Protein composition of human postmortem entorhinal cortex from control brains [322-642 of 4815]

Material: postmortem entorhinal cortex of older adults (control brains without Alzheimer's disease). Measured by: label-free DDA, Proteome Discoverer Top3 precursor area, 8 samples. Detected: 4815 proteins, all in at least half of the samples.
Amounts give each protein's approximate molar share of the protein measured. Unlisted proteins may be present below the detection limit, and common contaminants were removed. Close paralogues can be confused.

Gene	Protein	Share (%)
PRKAR2B	cAMP-dependent protein kinase type II-beta regulatory subunit	0.053
SEZ6L2	Seizure 6-like protein 2	0.053
NAPB	Beta-soluble NSF attachment protein	0.053
PGM2L1	Glucose 1,6-bisphosphate synthase	0.053
SSBP1	Single-stranded DNA-binding protein, mitochondrial	0.053
SLC2A3	Solute carrier family 2, facilitated glucose transporter member 3	0.052
ALDH4A1	Delta-1-pyrroline-5-carboxylate dehydrogenase, mitochondrial	0.052
NCAM2	Neural cell adhesion molecule 2	0.051
VARS1	Valine--tRNA ligase	0.051
CCT8	T-complex protein 1 subunit theta	0.051
COX5B	Cytochrome c oxidase subunit 5B, mitochondrial	0.051
CCT7	T-complex protein 1 subunit eta	0.051
NIPSNAP1	Protein NipSnap homolog 1	0.05
SFPQ	Splicing factor, proline- and glutamine-rich	0.05
SEPTIN11	Septin-11	0.05
FH	Fumarate hydratase, mitochondrial	0.05
GAP43	Neuromodulin	0.05
CTSD	Cathepsin D	0.05
PPP3CB	Serine/threonine-protein phosphatase 2B catalytic subunit beta isoform	0.05
SLC44A2	Choline transporter-like protein 2	0.05
NDUFB10	NADH dehydrogenase [ubiquinone] 1 beta subcomplex subunit 10	0.049
EZR	Ezrin	0.049
ICAM5	Intercellular adhesion molecule 5	0.049
HSPB1	Heat shock protein beta-1	0.049
CAMK2B	Calcium/calmodulin-dependent protein kinase type II subunit beta	0.049
PFN2	Profilin-2	0.049
SH3BGRL3	SH3 domain-binding glutamic acid-rich-like protein 3	0.049
PDHB	Pyruvate dehydrogenase E1 component subunit beta, mitochondrial	0.049
SELENBP1	Methanethiol oxidase	0.048
HAPLN1	Hyaluronan and proteoglycan link protein 1	0.048
LONP1	Lon protease homolog, mitochondrial	0.048
IQSEC1	IQ motif and SEC7 domain-containing protein 1	0.048
RAC1	Ras-related C3 botulinum toxin substrate 1	0.047
RTN4	Reticulon-4	0.047
ARPC4	Actin-related protein 2/3 complex subunit 4	0.047
SLC4A4	Electrogenic sodium bicarbonate cotransporter 1	0.047
QDPR	Dihydropteridine reductase	0.047
WDR1	WD repeat-containing protein 1	0.047
SRSF1	Serine/arginine-rich splicing factor 1	0.047
ACTN2	Alpha-actinin-2	0.047
SFXN3	Sideroflexin-3	0.047
PGM1	Phosphoglucomutase-1	0.047
NDUFB5	NADH dehydrogenase [ubiquinone] 1 beta subcomplex subunit 5, mitochondrial	0.046
LANCL2	LanC-like protein 2	0.046
RAB2A	Ras-related protein Rab-2A	0.046
EIF4H	Eukaryotic translation initiation factor 4H	0.045
ARL6IP5	PRA1 family protein 3	0.045
NDRG2	Protein NDRG2	0.044
MYO18A	Unconventional myosin-XVIIIa	0.044
OGDH	2-oxoglutarate dehydrogenase complex component E1	0.044
PLLP	Plasmolipin	0.044
EEF1G	Elongation factor 1-gamma	0.044
RHOA	Transforming protein RhoA	0.044
AFG3L2	Mitochondrial inner membrane m-AAA protease component AFG3L2	0.044
ATP6V1G2	V-type proton ATPase subunit G 2	0.044
CD47	Leukocyte surface antigen CD47	0.044
DNAJC6	Auxilin	0.044
TLN2	Talin-2	0.044
ARPC2	Actin-related protein 2/3 complex subunit 2	0.044
PLCB1	1-phosphatidylinositol 4,5-bisphosphate phosphodiesterase beta-1	0.044
NDUFB7	NADH dehydrogenase [ubiquinone] 1 beta subcomplex subunit 7	0.043
HPRT1	Hypoxanthine-guanine phosphoribosyltransferase	0.043
NDUFB4	NADH dehydrogenase [ubiquinone] 1 beta subcomplex subunit 4	0.043
PPFIA3	Liprin-alpha-3	0.043
DHX9	ATP-dependent RNA helicase A	0.043
VAMP2	Vesicle-associated membrane protein 2	0.043
CTNNA2	Catenin alpha-2	0.043
ATP5F1E	ATP synthase F(1) complex subunit epsilon, mitochondrial	0.043
PRKCA	Protein kinase C alpha type	0.043
ROCK2	Rho-associated protein kinase 2	0.043
CLIP2	CAP-Gly domain-containing linker protein 2	0.043
DLAT	Dihydrolipoyllysine-residue acetyltransferase component of pyruvate dehydrogenase complex, mitochondrial	0.043
HNRNPM	Heterogeneous nuclear ribonucleoprotein M	0.043
PIN1	Peptidyl-prolyl cis-trans isomerase NIMA-interacting 1	0.042
PPP1R7	Protein phosphatase 1 regulatory subunit 7	0.042
LRP1	Prolow-density lipoprotein receptor-related protein 1	0.042
MTCH2	Mitochondrial carrier homolog 2	0.042
KPNB1	Importin subunit beta-1	0.042
SBF1	Myotubularin-related protein 5	0.041
EPHX1	Epoxide hydrolase 1	0.041
PC	Pyruvate carboxylase, mitochondrial	0.041
DPYSL4	Dihydropyrimidinase-related protein 4	0.041
SRCIN1	SRC kinase signaling inhibitor 1	0.041
ANXA7	Annexin A7	0.041
AKR7A2	Aflatoxin B1 aldehyde reductase member 2	0.041
SNAP25	Synaptosomal-associated protein 25	0.041
PRDX1	Peroxiredoxin-1	0.04
ATP8A2	Phospholipid-transporting ATPase IB	0.04
NDUFA2	NADH dehydrogenase [ubiquinone] 1 alpha subcomplex subunit 2	0.04
PHYHIP	Phytanoyl-CoA hydroxylase-interacting protein	0.04
SYNE1	Nesprin-1	0.04
SEPTIN4	Septin-4	0.04
MYH14	Myosin-14	0.04
YWHAB	14-3-3 protein beta/alpha	0.04
EEF1A1	Elongation factor 1-alpha 1	0.04
FARSA	Phenylalanine--tRNA ligase alpha subunit	0.039
PTGES3	Prostaglandin E synthase 3	0.039
CTNND2	Catenin delta-2	0.039
VCL	Vinculin	0.039
ATP5PB	ATP synthase peripheral stalk subunit b, mitochondrial	0.039
PRKDC	DNA-dependent protein kinase catalytic subunit	0.039
RDX	Radixin	0.038
SYT1	Synaptotagmin-1	0.038
PPIB	Peptidyl-prolyl cis-trans isomerase B	0.038
MAT2A	S-adenosylmethionine synthase isoform type-2	0.038
GSTO1	Glutathione S-transferase omega-1	0.038
TPP1	Tripeptidyl-peptidase 1	0.038
GSTM3	Glutathione S-transferase Mu 3	0.037
CTTN	Src substrate cortactin	0.037
CNDP2	Cytosolic non-specific dipeptidase	0.037
CCT5	T-complex protein 1 subunit epsilon	0.037
GATD3B	Glutamine amidotransferase-like class 1 domain-containing protein 3B, mitochondrial	0.037
TRAP1	Heat shock protein 75 kDa, mitochondrial	0.037
OXR1	Oxidation resistance protein 1	0.037
EEF1A2	Elongation factor 1-alpha 2	0.037
FKBP1A	Peptidyl-prolyl cis-trans isomerase FKBP1A	0.037
CPNE6	Copine-6	0.037
TPM4	Tropomyosin alpha-4 chain	0.037
NDUFA13	NADH dehydrogenase [ubiquinone] 1 alpha subcomplex subunit 13	0.036
CORO2B	Coronin-2B	0.036
RPS3	Small ribosomal subunit protein uS3	0.036
CYB5R3	NADH-cytochrome b5 reductase 3	0.036
PCBP1	Poly(rC)-binding protein 1	0.036
NDUFV2	NADH dehydrogenase [ubiquinone] flavoprotein 2, mitochondrial	0.036
APMAP	Adipocyte plasma membrane-associated protein	0.036
APEH	Acylamino-acid-releasing enzyme	0.036
ATP5F1C	ATP synthase F(1) complex subunit gamma, mitochondrial	0.036
CUL3	Cullin-3	0.036
LASP1	LIM and SH3 domain protein 1	0.036
UQCRQ	Cytochrome b-c1 complex subunit 8	0.036
DNM3	Dynamin-3	0.035
RTN3	Reticulon-3	0.035
CADM4	Cell adhesion molecule 4	0.035
HAGH	Hydroxyacylglutathione hydrolase, mitochondrial	0.035
CNTNAP2	Contactin-associated protein-like 2	0.035
SNX30	Sorting nexin-30	0.035
SUCLA2	Succinate--CoA ligase [ADP-forming] subunit beta, mitochondrial	0.035
PDCD6IP	Programmed cell death 6-interacting protein	0.034
CNRIP1	CB1 cannabinoid receptor-interacting protein 1	0.034
ATP6AP1	V-type proton ATPase subunit S1	0.034
NARS1	Asparagine--tRNA ligase, cytoplasmic	0.034
GARS1	Glycine--tRNA ligase	0.034
CSNK2A1	Casein kinase II subunit alpha	0.034
SPTB	Spectrin beta chain, erythrocytic	0.034
WDR7	WD repeat-containing protein 7	0.034
SH3GL3	Endophilin-A3	0.034
YWHAH	14-3-3 protein eta	0.034
NDUFA10	NADH dehydrogenase [ubiquinone] 1 alpha subcomplex subunit 10, mitochondrial	0.034
PRKAR2A	cAMP-dependent protein kinase type II-alpha regulatory subunit	0.034
ATL1	Atlastin-1	0.034
ARHGEF2	Rho guanine nucleotide exchange factor 2	0.034
KRAS	GTPase KRas	0.034
AP3B2	AP-3 complex subunit beta-2	0.034
MAPK3	Mitogen-activated protein kinase 3	0.034
VAPA	Vesicle-associated membrane protein-associated protein A	0.033
RTN1	Reticulon-1	0.033
MTCL3	Microtubule cross-linking factor 3	0.033
SEPTIN3	Neuronal-specific septin-3	0.033
CAPZA2	F-actin-capping protein subunit alpha-2	0.033
ACTR1A	Alpha-centractin	0.033
PAFAH1B2	Platelet-activating factor acetylhydrolase IB subunit alpha2	0.033
TSPAN7	Tetraspanin-7	0.033
NDUFB8	NADH dehydrogenase [ubiquinone] 1 beta subcomplex subunit 8, mitochondrial	0.033
CAMK2D	Calcium/calmodulin-dependent protein kinase type II subunit delta	0.033
AKR1B1	Aldo-keto reductase family 1 member B1	0.032
GLS	Glutaminase kidney isoform, mitochondrial	0.032
ATAD3A	ATPase family AAA domain-containing protein 3A	0.032
ACTR3	Actin-related protein 3	0.032
LAMB2	Laminin subunit beta-2	0.032
SEC14L2	SEC14-like protein 2	0.032
CADM2	Cell adhesion molecule 2	0.032
NDUFB9	NADH dehydrogenase [ubiquinone] 1 beta subcomplex subunit 9	0.032
RPS28	Small ribosomal subunit protein eS28	0.032
PRNP	Major prion protein	0.032
TPM1	Tropomyosin alpha-1 chain	0.032
MAP1LC3A	Microtubule-associated protein 1 light chain 3 alpha	0.031
DMTN	Dematin	0.031
LGI3	Leucine-rich repeat LGI family member 3	0.031
SPTBN4	Spectrin beta chain, non-erythrocytic 4	0.031
HSPG2	Basement membrane-specific heparan sulfate proteoglycan core protein	0.031
FGA	Fibrinogen alpha chain	0.031
RPL8	Large ribosomal subunit protein uL2	0.031
PCDH1	Protocadherin-1	0.031
RAB35	Ras-related protein Rab-35	0.031
MAPRE2	Microtubule-associated protein RP/EB family member 2	0.031
RBP4	Retinol-binding protein 4	0.031
BLVRB	Flavin reductase (NADPH)	0.031
OGDHL	2-oxoglutarate dehydrogenase-like, mitochondrial	0.031
HNRNPC	Heterogeneous nuclear ribonucleoproteins C1/C2	0.03
FBXO2	F-box only protein 2	0.03
RPSA	Small ribosomal subunit protein uS2	0.03
NDUFS7	NADH dehydrogenase [ubiquinone] iron-sulfur protein 7, mitochondrial	0.03
AMPH	Amphiphysin	0.03
LLGL1	Lethal(2) giant larvae protein homolog 1	0.03
KIAA0513	Uncharacterized protein KIAA0513	0.03
PITHD1	PITH domain-containing protein 1	0.03
SHANK3	SH3 and multiple ankyrin repeat domains protein 3	0.03
PSMA7	Proteasome subunit alpha type-7	0.03
GDAP1	Ganglioside-induced differentiation-associated protein 1	0.03
DCXR	L-xylulose reductase	0.03
PTPA	Serine/threonine-protein phosphatase 2A activator	0.03
AP2B1	AP-2 complex subunit beta	0.03
DCTN2	Dynactin subunit 2	0.03
SYN3	Synapsin-3	0.03
SNX3	Sorting nexin-3	0.029
PADI2	Protein-arginine deiminase type-2	0.029
CDK5	Cyclin-dependent kinase 5	0.029
CYRIB	CYFIP-related Rac1 interactor B	0.029
ME3	NADP-dependent malic enzyme, mitochondrial	0.029
CANX	Calnexin	0.029
NADK2	NAD kinase 2, mitochondrial	0.029
TBCB	Tubulin-folding cofactor B	0.029
RAB7A	Ras-related protein Rab-7a	0.029
KIF5C	Kinesin heavy chain isoform 5C	0.029
GPRIN1	G protein-regulated inducer of neurite outgrowth 1	0.029
AK4	Adenylate kinase 4, mitochondrial	0.029
GNA13	Guanine nucleotide-binding protein subunit alpha-13	0.029
SV2B	Synaptic vesicle glycoprotein 2B	0.029
COX6B1	Cytochrome c oxidase subunit 6B1	0.029
RAP1B	Ras-related protein Rap-1b	0.029
GNAQ	Guanine nucleotide-binding protein G(q) subunit alpha	0.028
CDC42BPB	Serine/threonine-protein kinase MRCK beta	0.028
GRIPAP1	GRIP1-associated protein 1	0.028
HEPACAM	Hepatic and glial cell adhesion molecule	0.028
EIF4B	Eukaryotic translation initiation factor 4B	0.028
PDE2A	cGMP-dependent 3',5'-cyclic phosphodiesterase	0.028
CADM1	Cell adhesion molecule 1	0.028
SYNPO	Synaptopodin	0.028
SAMM50	Sorting and assembly machinery component 50 homolog	0.028
FN3K	Fructosamine-3-kinase	0.028
SVOP	Synaptic vesicle 2-related protein	0.028
GRM3	Metabotropic glutamate receptor 3	0.028
WFS1	Wolframin	0.028
ATP5ME	ATP synthase F(0) complex subunit e, mitochondrial	0.028
SCG2	Secretogranin-2	0.028
USP14	Ubiquitin carboxyl-terminal hydrolase 14	0.027
XRCC6	X-ray repair cross-complementing protein 6	0.027
NONO	Non-POU domain-containing octamer-binding protein	0.027
TPPP3	Tubulin polymerization-promoting protein family member 3	0.027
PGRMC1	Membrane-associated progesterone receptor component 1	0.027
ATP6V1F	V-type proton ATPase subunit F	0.027
RPL7	Large ribosomal subunit protein uL30	0.027
GIT1	ARF GTPase-activating protein GIT1	0.027
CEP170B	Centrosomal protein of 170 kDa protein B	0.027
MPP2	MAGUK p55 subfamily member 2	0.027
PCCA	Propionyl-CoA carboxylase alpha chain, mitochondrial	0.027
RPL11	Large ribosomal subunit protein uL5	0.027
ANXA11	Annexin A11	0.027
SYNPR	Synaptoporin	0.027
SLC44A1	Choline transporter-like protein 1	0.027
WASF1	Actin-binding protein WASF1	0.027
AUH	Methylglutaconyl-CoA hydratase, mitochondrial	0.026
PCYT2	Ethanolamine-phosphate cytidylyltransferase	0.026
GNAZ	Guanine nucleotide-binding protein G(z) subunit alpha	0.026
PRKCSH	Glucosidase 2 subunit beta	0.026
PSD3	PH and SEC7 domain-containing protein 3	0.026
MTHFD1	C-1-tetrahydrofolate synthase, cytoplasmic	0.026
SRC	Proto-oncogene tyrosine-protein kinase Src	0.026
LY6H	Lymphocyte antigen 6H	0.026
VAPB	Vesicle-associated membrane protein-associated protein B/C	0.026
TOLLIP	Toll-interacting protein	0.026
EHD3	EH domain-containing protein 3	0.026
AGAP3	Arf-GAP with GTPase, ANK repeat and PH domain-containing protein 3	0.026
OMG	Oligodendrocyte-myelin glycoprotein	0.026
PSMC6	26S proteasome regulatory subunit 10B	0.026
UQCRB	Cytochrome b-c1 complex subunit 7	0.026
AGL	Glycogen debranching enzyme	0.026
EIF3A	Eukaryotic translation initiation factor 3 subunit A	0.026
FABP5	Fatty acid-binding protein 5	0.026
DARS1	Aspartate--tRNA ligase, cytoplasmic	0.026
RIDA	2-iminobutanoate/2-iminopropanoate deaminase	0.026
TUBA8	Tubulin alpha-8 chain	0.026
DST	Dystonin	0.026
PI4KA	Phosphatidylinositol 4-kinase alpha	0.026
ARL8B	ADP-ribosylation factor-like protein 8B	0.026
SARS1	Serine--tRNA ligase, cytoplasmic	0.026
ALDH1L1	Cytosolic 10-formyltetrahydrofolate dehydrogenase	0.025
CRYL1	Lambda-crystallin homolog	0.025
TTYH1	Protein tweety homolog 1	0.025
ARPC1A	Actin-related protein 2/3 complex subunit 1A	0.025
GNL1	Guanine nucleotide-binding protein-like 1	0.025
RPS15A	Small ribosomal subunit protein uS8	0.025
GRHPR	Glyoxylate reductase/hydroxypyruvate reductase	0.025
RPL9	Large ribosomal subunit protein uL6	0.025
GAD2	Glutamate decarboxylase 2	0.025
ATP1A1	Sodium/potassium-transporting ATPase subunit alpha-1	0.025
TALDO1	Transaldolase	0.025
CDS2	Phosphatidate cytidylyltransferase 2	0.025
PPP1R12A	Protein phosphatase 1 regulatory subunit 12A	0.025
BSG	Basigin	0.025
EPN1	Epsin-1	0.025
AKR1A1	Aldo-keto reductase family 1 member A1	0.025
NDUFS5	NADH dehydrogenase [ubiquinone] iron-sulfur protein 5	0.025
UBE2L3	Ubiquitin-conjugating enzyme E2 L3	0.025
NUCKS1	Nuclear ubiquitous casein and cyclin-dependent kinase substrate 1	0.025
G6PD	Glucose-6-phosphate 1-dehydrogenase	0.025
C3	Complement C3	0.025
PAICS	Bifunctional phosphoribosylaminoimidazole carboxylase/phosphoribosylaminoimidazole succinocarboxamide synthetase	0.025
LETM1	Mitochondrial proton/calcium exchanger protein	0.025
RPS3A	Small ribosomal subunit protein eS1	0.025
GLO1	Lactoylglutathione lyase	0.024
EIF5B	Eukaryotic translation initiation factor 5B	0.024
MBLAC2	Acyl-coenzyme A thioesterase MBLAC2	0.024
LRRC47	Leucine-rich repeat-containing protein 47	0.024
HSPA4L	Heat shock 70 kDa protein 4L	0.024
KIF1B	Kinesin-like protein KIF1B	0.024
CLASP2	CLIP-associating protein 2	0.024
TSN	Translin	0.024
PPP2R5D	Serine/threonine-protein phosphatase 2A 56 kDa regulatory subunit delta isoform	0.024
PLBD2	Putative phospholipase B-like 2	0.024
PCLO	Protein piccolo	0.024
ESYT1	Extended synaptotagmin-1	0.024
LYNX1	Ly-6/neurotoxin-like protein 1	0.024
CYRIA	CYFIP-related Rac1 interactor A	0.024
WDR37	WD repeat-containing protein 37	0.024
HACD3	Very-long-chain (3R)-3-hydroxyacyl-CoA dehydratase 3	0.024
PPT1	Palmitoyl-protein thioesterase 1	0.024
AK3	GTP:AMP phosphotransferase AK3, mitochondrial	0.024
PLXNA1	Plexin-A1	0.024
AP3D1	AP-3 complex subunit delta-1	0.024
ATIC	Bifunctional purine biosynthesis protein ATIC	0.024